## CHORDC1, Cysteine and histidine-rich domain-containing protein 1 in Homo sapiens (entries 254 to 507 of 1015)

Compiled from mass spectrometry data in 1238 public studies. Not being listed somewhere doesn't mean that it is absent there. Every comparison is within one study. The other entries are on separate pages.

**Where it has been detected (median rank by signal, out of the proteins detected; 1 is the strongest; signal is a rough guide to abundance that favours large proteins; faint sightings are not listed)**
• H1299 cells  rank 1200 of 7300 (3 studies, 580 to 1900)
• RT-112 cells  rank 710 of 2600 (2 studies, 560 to 870)
• naive T cells  rank 1000 of 5400 (1 study)
• iPSC-derived microglia  rank 1100 of 6500 (3 studies, 1000 to 1900)
• NCI-H838 cells  rank 800 of 3100 (1 study)
• CaOV3 cells  rank 1000 of 5000 (1 study)
• PL45 cells  rank 710 of 2500 (1 study)
• A549 cells (Homo sapiens with Human adenovirus C serotype 5)  rank 1100 of 5600 (1 study)
• DU145 cells  rank 1100 of 6200 (2 studies)
• testis  rank 1100 of 5700 (1 study)
• bronchial epithelial cells (Homo sapiens with Severe acute respiratory syndrome-related coronavirus)  rank 1100 of 5400 (1 study)
• ME-1 cells  rank 1100 of 5800 (1 study)
• HFFF-TERT fibroblasts (Homo sapiens with human cytomegalovirus)  rank 1100 of 5800 (1 study)
• NT2 cells  rank 1100 of 6100 (2 studies)
• ECRF24 cells  rank 840 of 3300 (1 study)
• kidney tubular epithelial cells  rank 1400 of 9200 (1 study)
• CD4+CCR6+ T cells  rank 1000 of 5000 (1 study)
• thymus  rank 820 of 3100 (1 study)
• SK-N-SH cells (Homo sapiens with Severe acute respiratory syndrome coronavirus 2)  rank 1000 of 4600 (1 study)
• Huh7 cells (Homo sapiens with SARS coronavirus)  rank 1200 of 6500 (1 study)
• ACHN cells  rank 870 of 3400 (1 study)
• 1BR3-hTERT cells  rank 1300 of 7400 (1 study)
• HFFF2 cells  rank 1200 of 6700 (1 study)
• hTERT RPE-1 cells  rank 1300 of 7100 (3 studies, 760 to 1400)
• dorsolateral prefrontal cortex  rank 800 of 2800 (1 study)
• MKN45 cells  rank 740 of 2400 (1 study)
• N/TERT keratinocytes  rank 1000 of 4700 (1 study)
• Caki-2 cells  rank 860 of 3300 (1 study)
• T cells  rank 930 of 3900 (6 studies, 670 to 1600)
• WM239A cells  rank 1300 of 7200 (1 study)
• NBL-S cells  rank 940 of 3900 (1 study)
• HMEC-1 cells  rank 870 of 3300 (1 study)
• IMR-32 cells  rank 850 of 3200 (1 study)
• SW48 cells  rank 890 of 3400 (1 study)
• pancreatic stellate cells  rank 1000 of 4200 (1 study)
• BEAS-2B cells  rank 1100 of 5100 (2 studies, 940 to 1300)
• HCA2 fibroblasts  rank 690 of 2000 (1 study)
• HPAF-II cells  rank 810 of 2700 (3 studies, 620 to 860)
• H1688 cells  rank 730 of 2200 (1 study)
• iPSC-derived midbrain progenitor cells  rank 1300 of 6700 (1 study)
• HepG2 cells  rank 1200 of 6200 (19 studies, middle half 830 to 1600)
• differentiated neural progenitor cells  rank 1200 of 5900 (1 study)
• double-positive cells  rank 1200 of 5800 (1 study)
• NCH82 cells  rank 800 of 2600 (1 study)
• KYSE-270 cells  rank 1400 of 8300 (1 study)
• fibroblasts (Homo sapiens with Murine respirovirus)  rank 1400 of 7300 (1 study)
• dental pulp stem cells  rank 1000 of 4400 (1 study)
• brain endothelial cells  rank 1500 of 8500 (1 study)
• activated CD4+ T cells  rank 940 of 3400 (1 study)
• WI-38 cells  rank 800 of 2500 (1 study)
• Ewing sarcoma xenograft tumors (Homo sapiens with Mus musculus)  rank 1200 of 5600 (1 study)
• RCC4 cells  rank 1300 of 6300 (1 study)
• neurons  rank 1200 of 5800 (1 study)
• urothelial cells  rank 1400 of 7500 (1 study)
• VM-Cub-1 cells  rank 800 of 2400 (1 study)
• ChiPS4 cells  rank 1000 of 3900 (1 study)
• LX-2 cells  rank 1400 of 7300 (2 studies)
• induced regulatory T cells  rank 970 of 3500 (1 study)
• dermal microvascular endothelial cells  rank 1300 of 6700 (2 studies, 980 to 1700)
• BT40 cells  rank 1100 of 4600 (1 study)
• CD8+ CAR-T cells  rank 1300 of 6400 (1 study)
• RPTEC/TERT1 cells  rank 960 of 3300 (2 studies, 750 to 1200)
• neural stem cell spheroids  rank 850 of 2600 (1 study)
• NB1 cells  rank 1500 of 8300 (2 studies, 1300 to 1700)
• AMO-1 cells  rank 1000 of 3900 (2 studies, 540 to 1500)
• EA.hy926 cells  rank 1500 of 7900 (2 studies, 770 to 2200)
• meibomian gland carcinoma cells  rank 1000 of 3800 (1 study)
• imBMEP-A cells  rank 990 of 3500 (1 study)
• Calu-3 cells  rank 1400 of 7400 (2 studies, 1300 to 1600)
• KM12 cells  rank 1200 of 5500 (2 studies, 930 to 1600)
• Hs 578T cells  rank 1300 of 5600 (2 studies, 1100 to 1500)
• frontal cortex  rank 1000 of 3700 (5 studies, 890 to 1900)
• VCaP cells  rank 1300 of 6300 (2 studies, 1200 to 1400)
• SK-BR-3 cells  rank 1300 of 5600 (3 studies, 840 to 1300)
• HUVEC  rank 1300 of 6300 (6 studies, 870 to 2400)
• IGROV1 cells  rank 1200 of 5200 (1 study)
• brainstem organoids  rank 930 of 3000 (1 study)
• NCI-H929 cells  rank 1600 of 8500 (1 study)
• HBEC3-KT cells  rank 1200 of 4600 (1 study)
• kidney endothelial cells  rank 1600 of 8500 (1 study)
• occipital cortex  rank 1100 of 3800 (1 study)
• OVCAR-3 cells  rank 1500 of 7300 (3 studies, 540 to 2100)
• THP-1 cells  rank 1200 of 4800 (17 studies, middle half 1000 to 1500)
• platelets  rank 1000 of 3500 (3 studies, 770 to 2300)
• THP-1 cells (Homo sapiens with Semliki Forest virus)  rank 1200 of 4900 (1 study)
• mesenchymal stem cells  rank 1400 of 6300 (3 studies, 1100 to 1600)
• intermediate monocytes  rank 1100 of 4100 (1 study)
• LNCaP-abl cells  rank 750 of 1900 (1 study)
• MM.1S cells  rank 1300 of 5600 (8 studies, middle half 1100 to 1600)
• neural stem cells  rank 1600 of 8400 (2 studies, 1300 to 1900)
• EGI-1 cells  rank 1300 of 5800 (1 study)
• SK-N-SH cells (Homo sapiens with Japanese encephalitis virus)  rank 980 of 3200 (1 study)
• EOL-1 cells  rank 1300 of 5900 (1 study)
• CD34+ hematopoietic stem/progenitor cells  rank 1500 of 7000 (1 study)
• urothelial cells (Homo sapiens with BK polyomavirus)  rank 1500 of 7500 (1 study)
• SK-N-SH cells (Homo sapiens with West Nile virus)  rank 990 of 3200 (1 study)
• TIG-3 cells  rank 1400 of 6700 (1 study)
• tumor pericytes  rank 1300 of 5600 (1 study)
• monocyte-derived mature dendritic cells  rank 1100 of 3900 (1 study)
• SW1463 cells  rank 1600 of 8600 (1 study)
• CD8+ T cells  rank 900 of 2600 (3 studies, 580 to 1200)
• pluripotent stem cells  rank 1300 of 5600 (1 study)
• peripheral blood mononuclear cells  rank 1400 of 6100 (4 studies, 1000 to 2300)
• SK-MEL-239 cells  rank 1200 of 4700 (1 study)
• endothelial cells  rank 1200 of 4300 (1 study)
• B-ALL cells  rank 760 of 1800 (1 study)
• lentoid bodies  rank 1700 of 8700 (1 study)
• cerebral cortex  rank 1300 of 5500 (4 studies, 1100 to 2100)
• THP-1 macrophages (Homo sapiens with Vaccinia virus)  rank 1500 of 7200 (1 study)
• OE19 cells  rank 1000 of 3200 (1 study)
• LPS141 cells  rank 1500 of 6600 (1 study)
• SK-MEL-28 cells  rank 1500 of 7000 (2 studies, 1100 to 1900)
• trophectoderm stem cells  rank 990 of 3000 (1 study)
• BPH1 cells  rank 720 of 1600 (1 study)
• telencephalic organoids  rank 1400 of 5900 (1 study)
• temporal lobe  rank 1100 of 3800 (1 study)
• H441 cells  rank 1600 of 7600 (3 studies, 1600 to 1800)
• lung endothelial cells  rank 1700 of 8500 (1 study)
• THP-1 macrophages  rank 1300 of 4800 (9 studies, middle half 1100 to 1600)
• triple-negative breast cancer cells  rank 870 of 2300 (1 study)
• monocyte-derived mature dendritic cells (Homo sapiens with Human alphaherpesvirus 1)  rank 1100 of 3900 (1 study)
• IMR-90 cells  rank 1600 of 7500 (1 study)
• H226 cells  rank 1000 of 3100 (1 study)
• leukemic stem/progenitor cells  rank 1600 of 7800 (1 study)
• DAOY cells  rank 1400 of 5900 (2 studies, 1300 to 1500)
• sperm  rank 1200 of 4000 (7 studies, 1100 to 2000)
• epithelial cells  rank 990 of 2900 (1 study)
• H1944 cells  rank 970 of 2700 (1 study)
• MCF10A cells  rank 1300 of 4500 (8 studies, middle half 1200 to 2000)
• H9 embryonic stem cells  rank 1300 of 4600 (1 study)
• HPAC cells  rank 920 of 2400 (3 studies, 900 to 1000)
• coronary artery endothelial cells  rank 1300 of 4700 (3 studies, 1200 to 1800)
• SH-SY5Y cells  rank 1600 of 7100 (15 studies, middle half 1200 to 1800)
• hippocampus  rank 1200 of 4100 (3 studies, 1100 to 1500)
• HPDE cells  rank 950 of 2500 (1 study)
• THP-1 cells (Homo sapiens with Mycobacterium marinum)  rank 1000 of 3100 (1 study)
• prefrontal cortex  rank 1300 of 5100 (2 studies, 970 to 1700)
• umbilical vein endothelial cells  rank 1200 of 4100 (6 studies, 610 to 2200)
• mature monocyte-derived dendritic cells (Homo sapiens with human herpesvirus 2)  rank 1200 of 3800 (1 study)
• HCC38 cells  rank 590 of 960 (1 study)
• NIH:OVCAR-3 cells  rank 1300 of 4900 (1 study)
• UMRC-2 cells  rank 940 of 2400 (1 study)
• 786-O cells  rank 900 of 2200 (1 study)
• TT cells  rank 1700 of 8100 (1 study)
• medulla oblongata  rank 1000 of 2900 (1 study)
• HSB-2 cells  rank 1100 of 3300 (1 study)
• HEL cells  rank 1400 of 5500 (1 study)
• iPSC-derived cardiac cells  rank 1600 of 6800 (1 study)
• MDA-MB-231 cells  rank 1300 of 4200 (37 studies, middle half 960 to 1600)
• urothelial tumor cells  rank 1200 of 3700 (1 study)
• 22Rv1 cells  rank 1400 of 5100 (9 studies, middle half 1100 to 1800)
• acute myeloid leukemia cells  rank 1300 of 4300 (1 study)
• CD4+ T cells  rank 1400 of 5200 (4 studies, 1000 to 2600)
• MFM223 and MDA-MB-231 cells  rank 1600 of 6900 (1 study)
• ARPE-19 cells  rank 1600 of 6600 (2 studies, 1100 to 2100)
• MDA-MB-415 cells  rank 1300 of 4000 (1 study)
• RPE1 cells  rank 1200 of 3800 (4 studies, 840 to 1400)
• Hs68 cells  rank 680 of 1200 (1 study)
• LM2 cells  rank 1700 of 7400 (1 study)
• cardiac endothelial cells  rank 1800 of 8400 (1 study)
• KM12C cells  rank 1600 of 6800 (1 study)
• urothelial tumoroids  rank 1200 of 3800 (1 study)
• brain microvascular endothelial cells  rank 1400 of 4900 (5 studies, 1300 to 2000)
• brainstem  rank 1300 of 4000 (1 study)
• induced neurons  rank 1600 of 6700 (4 studies, 1500 to 2300)
• RD cells  rank 1800 of 7700 (2 studies, 1400 to 2100)
• Huh7 cells (Homo sapiens with Poliovirus)  rank 850 of 1800 (1 study)
• retinal pigment epithelium  rank 1700 of 7100 (1 study)
• MNT-1 cells  rank 1500 of 5800 (2 studies, 1100 to 2000)
• NCI-H23 cells  rank 1500 of 5400 (2 studies, 1200 to 1800)
• MDA-MB-231-LM2 cells  rank 1500 of 5600 (1 study)
• monocyte-derived mature dendritic cells (Homo sapiens with Human alphaherpesvirus 2)  rank 1300 of 3900 (1 study)
• umbilical cord blood  rank 950 of 2200 (1 study)
• HEK293T cells (Homo sapiens with Human immunodeficiency virus 2)  rank 610 of 890 (1 study)
• Capan-2 cells  rank 1000 of 2400 (3 studies, 720 to 1500)
• SK-N-SH cells  rank 1200 of 3300 (1 study)
• SiHa cells  rank 780 of 1400 (1 study)
• bronchial epithelial cells  rank 1400 of 4600 (2 studies, 1100 to 1700)
• TEX cells  rank 1700 of 6800 (1 study)
• cerebral organoids  rank 1600 of 5700 (8 studies, middle half 1200 to 1800)
• metastatic pancreatic ductal adenocarcinoma tumor  rank 1700 of 7000 (1 study)
• mobilized peripheral blood CD34+ cells  rank 1900 of 8300 (1 study)
• iPSC-derived endothelial cells  rank 1700 of 6700 (1 study)
• UPMD2 cells  rank 1200 of 3200 (1 study)
• placenta barrier model  rank 1700 of 7000 (1 study)
• mature monocyte-derived dendritic cells (Homo sapiens with human herpesvirus 1)  rank 1300 of 3800 (1 study)
• head and neck squamous cell carcinoma tumor  rank 2000 of 9200 (1 study)
• pancreatic duct-like organoids  rank 1500 of 5200 (2 studies, 1100 to 1900)
• mature monocyte-derived dendritic cells  rank 1300 of 3800 (1 study)
• conventional CD4+ T cells  rank 1100 of 3000 (1 study)
• BT-20 cells  rank 1600 of 6000 (2 studies, 1600 to 1700)
• CD3+ T cells  rank 1200 of 3100 (1 study)
• SK-OV-3 cells  rank 1300 of 3900 (5 studies, 590 to 1800)
• cholangiocytes  rank 1800 of 7500 (1 study)
• CHME3 cells  rank 1300 of 3800 (1 study)
• HT-29 cells  rank 1800 of 7100 (6 studies, 520 to 2000)
• aortic endothelial cells  rank 1700 of 6100 (2 studies, 1400 to 2000)
• AC16 cells  rank 1700 of 6500 (2 studies, 1200 to 2200)
• PNT1A cells  rank 1600 of 5300 (1 study)
• pancreatic β-like cell spheroids  rank 1000 of 2400 (1 study)
• melanoma  rank 1800 of 7400 (2 studies, 460 to 3200)
• fibroblasts  rank 1800 of 6800 (5 studies, 1400 to 2700)
• skin fibroblasts  rank 1400 of 4100 (7 studies, 980 to 4800)
• Huh7 cells (Homo sapiens with Zika virus)  rank 910 of 1800 (1 study)
• prostate tumor orthograft (Homo sapiens with Mus musculus)  rank 1200 of 3000 (1 study)
• premotor cortex  rank 1300 of 3700 (1 study)
• parietal cortex  rank 1300 of 3700 (1 study)
• HD-MB03 cells  rank 1400 of 4300 (2 studies, 1300 to 1600)
• LN-18 cells  rank 1000 of 2300 (1 study)
• OV231 cells  rank 1800 of 7200 (1 study)
• MEG-01 cells  rank 1900 of 7300 (2 studies, 1100 to 2600)
• cortical organoids  rank 1500 of 4900 (4 studies, 1100 to 2100)
• WPMY-1 cells  rank 1200 of 3100 (1 study)
• 3D intestinal model  rank 720 of 1100 (1 study)
• endothelial colony forming cells  rank 2000 of 8300 (1 study)
• ALL-SIL cells  rank 1300 of 3300 (1 study)
• keratinocytes  rank 1400 of 4100 (6 studies, 950 to 2300)
• frontal lobe  rank 1200 of 3000 (1 study)
• BeWo b30 cells  rank 1400 of 4000 (1 study)
• SNU-475 cells  rank 710 of 1000 (1 study)
• mesangial cells  rank 1800 of 6800 (1 study)
• AML cells  rank 1700 of 5800 (4 studies, 460 to 2400)
• SiHa cells (Homo sapiens with Human papillomavirus type 16)  rank 1400 of 3900 (1 study)
• U-87 MG cells  rank 2000 of 7900 (2 studies, 1700 to 2200)
• HFF-1 cells  rank 1500 of 4700 (4 studies, 840 to 2600)
• Flp-In T-REx 293 cells  rank 2000 of 8300 (1 study)
• chronic lymphocytic leukemia cells  rank 1400 of 3800 (3 studies, 1200 to 2400)
• NUGC-4 cells  rank 1100 of 2300 (1 study)
• renal proximal tubular epithelial cells (Homo sapiens with BK polyomavirus)  rank 2000 of 7500 (1 study)
• liver endothelial cells  rank 2100 of 8400 (1 study)
• ovarian tumor  rank 1900 of 7300 (3 studies, 1400 to 2000)
• blood outgrowth endothelial cells  rank 2100 of 8300 (1 study)
• Hs 766T cells  rank 1100 of 2400 (2 studies, 1000 to 1200)
• epidermal keratinocytes  rank 830 of 1300 (1 study)
• Huh7 cells (Homo sapiens with MERS coronavirus)  rank 1900 of 6900 (1 study)
• AsPC-1 cells  rank 1500 of 4000 (3 studies, 1000 to 1700)
• low-density neutrophils  rank 1300 of 3200 (1 study)
• esophagus  rank 1800 of 6000 (1 study)
• SNU-387 cells  rank 1800 of 6300 (2 studies, 1700 to 1900)
• blood serum  rank 840 of 1300 (1 study)
• HMC3 cells  rank 2100 of 8100 (2 studies, 760 to 3400)
• SUIT-2.028 cells  rank 970 of 1700 (1 study)
• Expi293F cells  rank 1400 of 3400 (1 study)
• HFE145 cells  rank 1100 of 2400 (1 study)
• iPSC-derived dopaminergic neurons  rank 2200 of 8800 (1 study)
• COR-L24 cells  rank 2200 of 8500 (1 study)
• H1792 cells  rank 1300 of 2900 (1 study)
• OVSAHO cells  rank 1700 of 5000 (1 study)
• bone marrow mesenchymal progenitor cells  rank 1400 of 3500 (1 study)
• regulatory T cells  rank 1300 of 3100 (1 study)
• organotypic epidermis  rank 1900 of 6700 (1 study)
• iPS cells  rank 1400 of 3400 (5 studies, 1200 to 1400)
• peripheral blood leukemia cells  rank 1800 of 5600 (3 studies, 1400 to 2100)
• air-liquid interface bronchial epithelial cultures (Homo sapiens with Rhinovirus C)  rank 1000 of 1900 (1 study)